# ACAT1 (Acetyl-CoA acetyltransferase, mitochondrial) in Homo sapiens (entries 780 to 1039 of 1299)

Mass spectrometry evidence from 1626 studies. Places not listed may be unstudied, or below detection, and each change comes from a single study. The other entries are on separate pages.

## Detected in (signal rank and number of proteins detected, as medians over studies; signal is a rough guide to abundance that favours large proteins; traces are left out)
- blood neutrophils; no. 910 of 3500 (10 studies, middle half 630 to 1100)
- TIG-3 cells; no. 1300 of 6700 (1 study)
- JSQ-3 cells; no. 880 of 3300 (1 study)
- sputum; no. 720 of 2200 (2 studies, 250 to 1200)
- SeAx cells; no. 910 of 3500 (1 study)
- olfactory mucosa; no. 890 of 3300 (1 study)
- bronchial epithelial cells; no. 950 of 3700 (3 studies, 670 to 2200)
- mature monocyte-derived dendritic cells (Homo sapiens with human herpesvirus 2); no. 960 of 3800 (1 study)
- intestine; no. 760 of 2400 (2 studies, 710 to 810)
- brainstem organoids; no. 860 of 3000 (1 study)
- telencephalic organoids; no. 1200 of 5900 (1 study)
- low-grade serous ovarian cancer cells; no. 910 of 3400 (1 study)
- endometrial organoids; no. 510 of 1100 (1 study)
- intestinal organoid monolayers (Homo sapiens with microbial community); no. 1300 of 6300 (1 study)
- gingiva; no. 610 of 1400 (1 study)
- neural retina; no. 460 of 810 (1 study)
- NIH:OVCAR-3 cells; no. 1100 of 4900 (1 study)
- cardiac fibroblasts; no. 910 of 3200 (2 studies, 660 to 1200)
- mature monocyte-derived dendritic cells; no. 990 of 3800 (1 study)
- MDA-MB-436 cells; no. 650 of 1600 (1 study)
- CaOV3 cells; no. 1200 of 5000 (1 study)
- lymph node; no. 730 of 2000 (1 study)
- coronary artery smooth muscle cells; no. 980 of 3600 (2 studies, 660 to 1300)
- MDA-MB-231-LM2 cells; no. 1200 of 5600 (1 study)
- hepatic progenitor cells; no. 950 of 3400 (1 study)
- placenta; no. 640 of 1500 (2 studies, 600 to 680)
- pancreatic tumor stroma; no. 720 of 1900 (1 study)
- epithelial cells; no. 880 of 2900 (1 study)
- HPAF-II cells; no. 880 of 2700 (3 studies, 870 to 1100)
- terminal ileum; no. 660 of 1500 (1 study)
- LN-18 cells; no. 810 of 2300 (1 study)
- KARPAS-45 cells; no. 990 of 3400 (1 study)
- P12-ICHIKAWA cells; no. 990 of 3300 (1 study)
- IMR-32 cells; no. 980 of 3200 (1 study)
- CFPAC-1 cells; no. 820 of 2200 (2 studies, 740 to 890)
- ABC-1 cells; no. 1000 of 3300 (1 study)
- ileal surface epithelium; no. 570 of 1100 (1 study)
- infrarenal aorta; no. 860 of 2300 (1 study)
- 92-1 cells; no. 980 of 2900 (1 study)
- ChiPS4 cells; no. 1100 of 3900 (1 study)
- epiretinal membrane; no. 630 of 1200 (1 study)
- A549-ACE2 cells (Homo sapiens with Severe acute respiratory syndrome-related coronavirus); no. 1400 of 5700 (1 study)
- monocyte-derived dendritic cells; no. 850 of 2100 (1 study)
- organotypic epidermis; no. 1500 of 6700 (1 study)
- skin organoid epidermis; no. 1600 of 7100 (1 study)
- pancreatic ductal adenocarcinoma xenograft (Homo sapiens with Mus musculus); no. 1000 of 2800 (1 study)
- BeWo b30 cells; no. 1200 of 4000 (1 study)
- oral squamous cell carcinoma tissue; no. 790 of 1700 (1 study)
- limbal epithelial stem cells; no. 1200 of 4100 (1 study)
- urothelial tumoroids; no. 1200 of 3800 (1 study)
- 2102Ep cells; no. 1100 of 3200 (1 study)
- skin dermal-epidermal junction; no. 600 of 920 (1 study)
- intracellular in epithelial cells (Pseudomonas aeruginosa with Homo sapiens); no. 1300 of 4200 (1 study)
- cortical neurons; no. 930 of 2200 (1 study)
- lens; no. 630 of 980 (1 study)
- RD cells (Homo sapiens with Enterovirus A71); no. 1000 of 2600 (1 study)
- gingival crevicular fluid (Homo sapiens with microbial community); no. 990 of 2500 (1 study)
- lymph node perfusate; no. 770 of 1500 (1 study)
- lentoid bodies; no. 1900 of 8700 (1 study)
- embryoid bodies; no. 1700 of 7200 (1 study)
- RT-112 cells; no. 1000 of 2600 (2 studies, 560 to 1500)
- myoblasts; no. 1100 of 2700 (2 studies, 600 to 1500)
- breast lobules; no. 620 of 900 (1 study)
- 3D intestinal model; no. 680 of 1100 (1 study)
- iPSC-derived cardiomyocyte differentiation culture; no. 1400 of 4400 (1 study)
- pancreatic stroma; no. 930 of 2000 (1 study)
- NCI-H1650 cells; no. 1200 of 3300 (1 study)
- neural stem cell spheroids; no. 1100 of 2600 (1 study)
- SUP-T1 cells; no. 1100 of 2700 (2 studies, 940 to 1300)
- oral squamous cell carcinoma; no. 1500 of 4600 (1 study)
- umbilical cord blood; no. 1000 of 2200 (1 study)
- LM2 cells; no. 1900 of 7400 (1 study)
- ACH-3P cells; no. 1200 of 2600 (1 study)
- maternal-fetal contact region; no. 800 of 1200 (1 study)
- epidermis of skin equivalent; no. 1400 of 3700 (1 study)
- MRC-5 cells; no. 1400 of 3500 (1 study)
- spleen; no. 1300 of 3200 (1 study)
- bile; no. 1100 of 2000 (2 studies, 750 to 1400)
- pleura; no. 1800 of 5500 (1 study)
- urine; no. 1100 of 2300 (3 studies, 740 to 1200)
- saliva; no. 830 of 1200 (1 study)
- iPSC-derived neural stem cells; no. 940 of 1500 (1 study)
- iPSC-derived neural stem cells (Homo sapiens with Dengue virus); no. 940 of 1500 (1 study)
- MO3.13 cells; no. 1100 of 1800 (4 studies, 760 to 1300)
- iPSC-derived neural stem cells (Homo sapiens with Zika virus); no. 970 of 1500 (1 study)
- naive pluripotent stem cells; no. 1700 of 4300 (1 study)
- BPH1 cells; no. 1000 of 1600 (1 study)
- myoblasts (Homo sapiens with Zika virus); no. 1500 of 3300 (1 study)
- NLF cells; no. 1600 of 3600 (1 study)
- intermediate monocytes; no. 1700 of 4100 (1 study)
- entorhinal cortex; no. 1800 of 4800 (1 study)
- blood platelets; no. 1600 of 3700 (2 studies, 1400 to 1800)
- amnion; no. 1200 of 2100 (1 study)
- platelets; no. 1600 of 3500 (5 studies, 1100 to 2300)
- surgical drain fluid; no. 1100 of 1700 (1 study)
- bronchial epithelial cells (Homo sapiens with Severe acute respiratory syndrome coronavirus 2); no. 2000 of 5400 (1 study)
- bronchial epithelial cells (Homo sapiens with Severe acute respiratory syndrome-related coronavirus); no. 2100 of 5400 (1 study)
- stratum corneum; no. 1700 of 3500 (1 study)
- melanoma tumor; no. 1600 of 2700 (1 study)
- NBL-S cells; no. 1900 of 3900 (1 study)
- CA1 region of hippocampus; no. 2300 of 5300 (1 study)
- iPSC-derived midbrain progenitor cells; no. 2800 of 6700 (1 study)
- thymus; no. 2000 of 3100 (1 study)
- hESC-derived organoids; no. 3000 of 7200 (1 study)

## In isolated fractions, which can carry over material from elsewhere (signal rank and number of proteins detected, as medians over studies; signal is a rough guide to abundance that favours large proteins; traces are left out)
- SH-SY5Y cells, mitochondria; no. 27 of 3000 (1 study)
- liver, low-speed pellet; no. 31 of 3600 (1 study)
- K562 cells, mitochondria; no. 36 of 3100 (1 study)
- K562 cells, mitochondria soluble fraction; no. 30 of 2200 (1 study)
- HEK293T cells, mitochondria; no. 46 of 2800 (3 studies, 21 to 82)
- fibroblasts, mitochondria; no. 46 of 2300 (1 study)
- HEK293 cells, mitochondria; no. 57 of 2900 (7 studies, 26 to 220)
- liver, RIPA-soluble fraction; no. 54 of 2200 (1 study)
- MIA PaCa-2 cells, soluble fraction; no. 58 of 2000 (1 study)
- MCF-12F cells, mitochondria; no. 61 of 2100 (1 study)
- liver, S9 fraction; no. 40 of 850 (1 study)
- kidney tubulointerstitium, cellular fraction; no. 62 of 2000 (1 study)
- glomerulus, cellular fraction; no. 72 of 2300 (1 study)
- skeletal muscle, mitochondria-enriched fraction; no. 53 of 1100 (1 study)
- T47D cells, mitochondria; no. 74 of 2100 (1 study)
- U2OS cells, mitochondria; no. 76 of 2100 (1 study)
- angular gyrus, sarkosyl-insoluble fraction; no. 150 of 7500 (1 study)
- kidney tubulointerstitium, extracellular matrix-enriched fraction; no. 69 of 1500 (1 study)
- HEK293 cells, nucleoplasm; no. 110 of 3700 (2 studies, 91 to 130)
- U2OS cells, mitochondrial membranes; no. 110 of 3600 (1 study)
- HAP1 cells, mitochondria; no. 96 of 2700 (1 study)
- umbilical vein endothelial cells, mitochondria (Homo sapiens with Acinetobacter baumannii); no. 93 of 2600 (1 study)
- MIA PaCa-2 cells, cell surface; no. 73 of 1300 (1 study)
- retinal pigment epithelium, mitochondria-enriched fraction; no. 130 of 4100 (1 study)
- liver, microsomes; no. 130 of 3800 (1 study)
- liver, mitochondria; no. 48 of 480 (1 study)
- PC-3 cells, membranes; no. 150 of 4600 (1 study)
- umbilical vein endothelial cells, mitochondria; no. 120 of 2900 (1 study)
- MOLM-13 cells, mitochondria; no. 100 of 2100 (1 study)
- RPMI 8226 cells, cell surface; no. 130 of 2900 (2 studies)
- HEK293 cells, soluble fraction; no. 160 of 4300 (1 study)
- retina, RIPA buffer extract; no. 180 of 4600 (1 study)
- glomerulus, extracellular matrix-enriched fraction; no. 87 of 1100 (1 study)
- substantia nigra, synaptosomes; no. 90 of 1100 (1 study)
- MDA-MB-231 cells, mitochondria; no. 130 of 2100 (1 study)
- liver, RIPA-insoluble fraction; no. 120 of 1600 (1 study)
- HEK293F cells, microsomes; no. 180 of 3500 (1 study)
- cerebral cortex, synaptoneurosomes; no. 230 of 5400 (1 study)
- glioblastoma cells, mitochondria-associated membranes; no. 280 of 7500 (1 study)
- MDA-MB-231 cells, membranes; no. 230 of 4300 (1 study)
- primary hepatocytes, culture medium; no. 110 of 870 (1 study)
- HD-MB03 cells, nucleus; no. 170 of 2200 (1 study)
- engineered vascular tissue, soluble extract; no. 340 of 8100 (1 study)
- SiHa cells, cytoplasm; no. 180 of 2200 (1 study)
- adipocytes, mitochondria; no. 180 of 2000 (1 study)
- retina, lysis buffer extract; no. 260 of 4400 (1 study)
- LAPC-4 cells, extracellular vesicles; no. 310 of 5600 (1 study)
- IMR-90 cells, insoluble fraction; no. 350 of 7300 (1 study)
- HEK293F cells, cytoplasm; no. 320 of 5700 (1 study)
- U2OS cells, mitochondria-enriched membranes; no. 260 of 3900 (1 study)
- spinal cord, synaptoneurosomes; no. 320 of 5500 (1 study)
- trophectoderm stem cells, nanovesicles; no. 200 of 2100 (1 study)
- gastric mucus, mucus; no. 140 of 970 (1 study)
- plasma cells, cell surface; no. 280 of 3500 (1 study)
- PANC-1 cells, cell surface; no. 180 of 1400 (1 study)
- pancreatic cancer cell lines, cell surface; no. 290 of 3600 (1 study)
- frontal cortex, aggregate-depleted supernatant; no. 190 of 1500 (1 study)
- pancreatic stellate cells, cell surface; no. 200 of 1800 (1 study)
- white matter, extracellular vesicles; no. 290 of 3500 (1 study)
- engineered vascular tissue, ECM-enriched extract (guanidine); no. 430 of 7800 (1 study)
- foreskin fibroblasts, cytoplasm; no. 380 of 5900 (1 study)
- AMO-1 cells, cell surface; no. 260 of 2600 (3 studies, 92 to 320)
- T128 cells, cell surface; no. 270 of 2800 (1 study)
- kidney organoids, extracellular matrix; no. 310 of 3500 (1 study)
- MDA-MB-231 cells, nucleus; no. 360 of 4600 (1 study)
- fibroblasts, organelles; no. 440 of 6700 (1 study)
- skin, amyloid fibril extract; no. 240 of 1900 (1 study)
- angular gyrus, Sarkosyl-soluble fraction; no. 360 of 4000 (1 study)
- L363 cells, cell surface; no. 320 of 3000 (1 study)
- HCT116 cells, nucleus; no. 340 of 3500 (3 studies, 200 to 490)
- K562 cells, mitochondria insoluble fraction; no. 300 of 2700 (1 study)
- HepG2 cells, mitochondria; no. 240 of 1700 (1 study)
- HEK293T cells, lysosomes; no. 310 of 2700 (1 study)
- brain microvascular endothelial cells, extracellular vesicles; no. 320 of 2900 (1 study)
- cerebral cortex, synaptosomes; no. 180 of 840 (1 study)
- MIA PaCa-2 cells, membranes; no. 290 of 2300 (1 study)
- fibroblasts, mitochondria-enriched membranes; no. 340 of 3100 (1 study)
- brain, total lysate; no. 200 of 1100 (1 study)
- BV-173 cells, cell surface; no. 320 of 2500 (1 study)
- K562 cells, NP-40-soluble fraction; no. 470 of 5400 (1 study)
- HEK293T cells, FUS droplets; no. 310 of 2400 (1 study)
- virions (Human betaherpesvirus 5 with Homo sapiens); no. 340 of 2800 (1 study)
- KG-1a cells, SMA-resistant membranes; no. 340 of 2700 (1 study)
- C-33 A cells, cytoplasm; no. 310 of 2300 (1 study)
- KBM-7 cells, chromatin; no. 380 of 3200 (1 study)
- substantia nigra, neuromelanin granules; no. 290 of 1800 (1 study)
- HEK293T cells, mitoribosomes; no. 170 of 580 (1 study)
- iPSC-derived cortical neurons, insoluble fraction; no. 400 of 3200 (1 study)
- Caco-2 cells, culture medium; no. 320 of 2000 (1 study)
- stomach, ultrafiltrate below 10 kDa; no. 290 of 1700 (1 study)
- iPSC-derived cardiac fibroblast matrix, decellularized extracellular matrix; no. 560 of 5700 (1 study)
- fibroblasts, organelles (Homo sapiens with Murine respirovirus); no. 610 of 6700 (1 study)
- HCT116 cells, mitochondria; no. 320 of 1900 (2 studies, 26 to 620)
- fibroblasts, nucleus; no. 610 of 6600 (1 study)
- HCT116 cells, cytoplasm; no. 410 of 3000 (2 studies, 210 to 620)
- brain, sarkosyl-insoluble fraction; no. 380 of 2500 (1 study)
- hippocampus, lysis buffer extract; no. 500 of 4300 (1 study)
- Brodmann area 39 cortex, sarkosyl-insoluble fraction; no. 280 of 1200 (1 study)
- Caco-2 cells, membranes; no. 410 of 2600 (1 study)
- omentum, extracellular matrix; no. 220 of 730 (1 study)
- fibroblasts, nucleus (Homo sapiens with Murine respirovirus); no. 660 of 6600 (1 study)
- metastatic melanoma tissue, extracellular vesicles; no. 630 of 6000 (1 study)
- fetal cortex cerebroids, cellular CHAPS-soluble fraction; no. 430 of 2700 (1 study)
- HCT116 cells, membranes; no. 460 of 3100 (2 studies, 240 to 680)
- LNCaP cells, extracellular vesicles; no. 520 of 3800 (1 study)
- frontal cortex, high-speed pellet; no. 280 of 1100 (1 study)
- THP-1 cells, culture medium; no. 370 of 2000 (1 study)
- TOM-1 cells, cell surface; no. 410 of 2300 (1 study)
- HEK293 cells, exported nanoparticle-condensate complexes; no. 430 of 2500 (1 study)
- NCCIT cells, membranes; no. 530 of 3400 (1 study)
- MDS-L cells, nucleus; no. 460 of 2400 (1 study)
- kidney organoids, cellular fraction; no. 610 of 4100 (1 study)
- induced pluripotent stem cells, mitochondria-enriched membranes; no. 550 of 3300 (1 study)
- U937 cells, culture medium; no. 440 of 2100 (1 study)
- substantia nigra pars compacta, neuromelanin granules; no. 330 of 1200 (1 study)
- IMR-90 cells, lysosomes; no. 360 of 1300 (1 study)
- brain white matter, myelin; no. 680 of 4600 (1 study)
- BEAS-2B cells, cytoplasm; no. 630 of 3800 (1 study)
- skin, cellular extract; no. 400 of 1500 (1 study)
- cerebral cortex, sarkosyl-insoluble fraction; no. 440 of 1800 (1 study)
- pancreatic cancer cell lines, nucleus; no. 560 of 2800 (1 study)
- K562 cells, lysosomes; no. 640 of 3700 (1 study)
- SH-SY5Y cells, cell surface; no. 510 of 2300 (1 study)
- HF-TERT fibroblasts, cell surface (Homo sapiens with human cytomegalovirus); no. 440 of 1700 (1 study)
- HL-60 cells, nucleus; no. 460 of 1900 (1 study)
- HBEC34-KT cells, culture medium; no. 770 of 5000 (1 study)
- BLaER1 cells, chromatin; no. 750 of 4800 (1 study)
- SUP-B15 cells, cell surface; no. 530 of 2300 (1 study)
- iPSC-derived motor neurons, synaptosomes; no. 630 of 3300 (1 study)
- HEK293 cells, polysome fractions 11-20; no. 540 of 2300 (1 study)
- pancreatic cancer cell lines, culture medium; no. 750 of 4100 (1 study)
- myeloma plasma cells, cell surface; no. 520 of 2000 (1 study)
- breast adipose tissue, extracellular vesicles; no. 560 of 2300 (1 study)
- EBV B lymphoblastoid cells, cell surface; no. 640 of 2700 (1 study)
- SK-BR-3 cells, membranes; no. 620 of 2500 (1 study)
- SEM cells, cell surface; no. 610 of 2400 (1 study)
- fetal cortex cerebroids, soluble ECM fraction; no. 670 of 2800 (1 study)
- HUVEC, culture medium; no. 710 of 3100 (1 study)
- PC-3 cells, extracellular vesicles; no. 780 of 3600 (1 study)
- RS4;11 cells, cell surface; no. 670 of 2600 (1 study)
- lung, soluble fraction; no. 630 of 2300 (1 study)
- HAP1 cells, nucleus; no. 650 of 2400 (1 study)
- lung cancer cell lines, culture medium; no. 860 of 4100 (1 study)
- hippocampus, RIPA buffer extract; no. 860 of 4200 (1 study)
- cerebral cortex, microvessels; no. 1000 of 6100 (1 study)
- apoptotic bodies, extracellular vesicles; no. 640 of 2200 (1 study)
- MM.1S cells, cell surface; no. 740 of 2900 (1 study)
- IMR-90 cells, soluble fraction; no. 1200 of 7100 (1 study)
- cancer-associated fibroblasts, culture medium; no. 910 of 4100 (1 study)
- iPSC-derived astrocytes, culture medium; no. 810 of 3100 (1 study)
- SK-N-BE(2)-C cells, plasma membrane; no. 1100 of 4900 (1 study)
- SU-DHL-5 cells, chromatin; no. 920 of 3400 (1 study)
- vascular smooth muscle cells, extracellular vesicles; no. 1000 of 3900 (1 study)
- MDA-MB-231 cells, cytosol; no. 1100 of 4200 (1 study)
- Huh7 cells, cytoplasm; no. 1300 of 5700 (1 study)
- HEK293T cells, microsomes; no. 1300 of 6400 (1 study)